## ATP5PO (ATP synthase subunit O, mitochondrial) in Ictidomys tridecemlineatus

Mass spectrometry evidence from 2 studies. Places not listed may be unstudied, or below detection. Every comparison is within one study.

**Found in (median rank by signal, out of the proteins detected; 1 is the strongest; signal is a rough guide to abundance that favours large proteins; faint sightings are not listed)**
- skeletal muscle fibers — rank 120 of 2600 (1 study)

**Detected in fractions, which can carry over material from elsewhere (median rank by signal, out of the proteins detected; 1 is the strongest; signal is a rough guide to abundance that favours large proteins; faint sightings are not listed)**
- quadriceps muscle, organelle-enriched fraction — rank 18 of 78 (1 study)
- heart, organelle-enriched fraction — rank 25 of 110 (1 study)